# Mus musculus 40-kDa huntingtin-associated protein (F8a1)

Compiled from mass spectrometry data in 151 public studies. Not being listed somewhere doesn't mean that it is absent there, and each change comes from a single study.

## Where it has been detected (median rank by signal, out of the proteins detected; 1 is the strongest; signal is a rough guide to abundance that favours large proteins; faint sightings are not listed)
- dentate gyrus — #1000 of 4700 (1 study)
- GT1-7 cells — #1600 of 3700 (1 study)
- primary neurons — #2500 of 9200 (1 study)
- cortex — #2000 of 5400 (2 studies, 1700 to 2200)
- kidney tubules — #2300 of 6600 (1 study)
- nucleus accumbens — #2300 of 5400 (1 study)
- hypothalamus — #2600 of 6200 (4 studies, 1200 to 3600)
- mini-oocytes — #2700 of 6000 (1 study)
- prefrontal cortex — #2800 of 6400 (1 study)
- hippocampus — #2600 of 5400 (20 studies, middle half 2300 to 3300)
- cerebral cortex — #3000 of 6600 (9 studies, middle half 2500 to 3400)
- striatum — #2600 of 5200 (4 studies, 2100 to 5200)
- hippocampal neurons — #3300 of 8000 (1 study)
- brain — #2900 of 5900 (24 studies, middle half 2600 to 3500)
- spinal cord stem cell cultures — #3400 of 7700 (1 study)
- olfactory bulb — #2300 of 3600 (1 study)
- cerebellum — #3300 of 6900 (3 studies, 2800 to 3700)
- ventral tegmental area — #2200 of 3200 (1 study)
- corpus callosum — #2800 of 5100 (2 studies, 2600 to 3100)
- full-grown oocytes — #2700 of 4200 (1 study)
- peritoneal macrophages — #3500 of 6800 (1 study)
- MIN6 cells — #3900 of 8300 (1 study)
- liver-recruited macrophages — #3000 of 4600 (1 study)
- frontal cortex — #2900 of 4200 (1 study)
- cultured hippocampal neurons — #3000 of 4400 (1 study)
- astrocytes — #3700 of 6400 (2 studies, 2900 to 4500)
- Th2 cells — #3900 of 7100 (1 study)
- distal colon — #3600 of 6000 (1 study)
- spermatocytes — #3900 of 7000 (1 study)
- preosteoclasts — #3500 of 5600 (1 study)
- oocytes — #3400 of 4800 (2 studies, 2600 to 4100)
- ileum — #3800 of 6100 (1 study)
- thalamus — #4600 of 8800 (1 study)
- heart — #3500 of 5200 (2 studies, 3100 to 4000)
- Th17 cells — #3800 of 6000 (1 study)
- subcutaneous adipose tissue — #4600 of 8700 (1 study)
- proximal colon — #3800 of 5900 (1 study)
- brain endothelial cells — #3700 of 5500 (1 study)
- CD4+ T cells — #3900 of 6100 (3 studies, 3500 to 5000)
- CD8+ T cells — #3800 of 5800 (4 studies, 2000 to 4900)
- visceral adipose tissue — #4700 of 8700 (1 study)
- mIMCD3 cells — #3700 of 5500 (1 study)
- retina — #4000 of 6100 (1 study)
- spermatogonia — #4300 of 7300 (1 study)
- spleen — #4400 of 7300 (2 studies, 2900 to 5900)
- BV-2 cells — #4300 of 7100 (2 studies, 4000 to 4600)
- cytotoxic T cells — #4300 of 6700 (4 studies, 2900 to 4500)
- lung — #4600 of 7700 (2 studies, 4100 to 5100)
- colon epithelial cells — #4500 of 7300 (2 studies, 4400 to 4600)
- liver sinusoidal endothelial cells — #4300 of 6500 (1 study)
- brown adipose tissue — #4700 of 7900 (1 study)
- cortical neurons — #4900 of 8600 (1 study)
- kidney — #4700 of 7900 (3 studies, 3100 to 4700)
- activated B cells — #4800 of 7800 (2 studies, 4500 to 5000)
- cultured microglia — #4600 of 7000 (1 study)
- testis — #5000 of 7800 (2 studies, 4900 to 5100)
- T cells — #4900 of 7400 (1 study)
- blood progenitor cells — #5100 of 8300 (1 study)
- liver — #5300 of 8600 (7 studies, 3500 to 6100)
- forebrain — #5000 of 7600 (1 study)
- dorsal root ganglion — #5400 of 8800 (2 studies)
- gonadal white adipocytes — #5100 of 7600 (1 study)
- glomeruli — #5800 of 9700 (1 study)
- B16-F10 cells — #5100 of 7400 (1 study)
- bone marrow-derived macrophages — #5300 of 7800 (1 study)
- colon — #5500 of 8200 (2 studies, 5100 to 6000)
- embryonic fibroblasts — #5900 of 8900 (2 studies, 5500 to 6300)
- kidney glomerulus — #5900 of 8800 (1 study)

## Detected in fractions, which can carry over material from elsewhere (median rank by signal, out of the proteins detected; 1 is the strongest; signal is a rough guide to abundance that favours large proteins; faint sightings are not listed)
- brain and spinal cord, myelin — #760 of 4400 (1 study)
- hippocampus, cytosol — #2300 of 7800 (1 study)

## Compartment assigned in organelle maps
- cytoplasm — liver

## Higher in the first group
- brain of C57BL/6J mice; 4 weeks vs 1 week of age: 2.2× (n=9)
- CD8+ T cells from wild-type mice; CD3/CD28 stimulation for 48 h vs not stimulated, Foxk1 knockout: 1.6× (n=4)
- mouse EPP2 pancreatic cancer cells with doxycycline-induced Cas9; Elp3 knockout vs control, both with 50 nM rapamycin: 1.6× (n=5)
- mouse embryonic stem cell-derived gastruloids; 96 h vs 0 h: quantified only in 96 h (n=3)
- cultured primary mouse mast cells; IgE, IL-4 and IL-33 vs untreated: 1.7× (n=4)
- FACS-sorted microglia from brains of adult C57BL/6 mice; human P301L tau AAV vs control AAV, without prior alcohol: 1.5× (n=15)

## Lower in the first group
- primary B cells from mouse lymph nodes; activated vs naive: 3× (n=3)
- CD19+ B cells sorted from lymph nodes of adult C57BL/6 mice; LPS and IL-4 (24 h) vs naive: 1.8× (n=3)
- B cells purified from lymph nodes of adult C57BL/6 mice; anti-IgM (40 h) vs naive: 1.7× (n=3)
- B cells purified from lymph nodes of adult C57BL/6 mice; anti-IgM + anti-CD40 (40 h) vs naive: 2.1× (n=3)
- intestinal epithelial cells isolated from the colon of mice; wild-type Citrobacter rodentium infection vs uninfected: 1.3× (n=2)
- allograft tumors of mouse melanoma cells grown in C57BL/6 mice; Ndufs4 knockout vs non-targeting control: 1.6× (n=4)

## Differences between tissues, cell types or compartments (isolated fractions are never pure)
- Mus musculus nuclear extract; kidney vs liver, ZT4: 2.2× higher (n=3)
- Mus musculus nuclear extract; kidney vs liver, ZT7: 2.6× higher (n=3)
- Mus musculus nuclear extract; kidney vs liver, ZT10: 2.1× higher (n=3)
- Mus musculus; liver vs brain: 1.5× lower (n=2)
- Mus musculus nuclear extract; lung vs liver, ZT7: 1.5× higher (n=3)
- Mus musculus nuclear extract; lung vs liver, ZT10: 2.1× higher (n=3)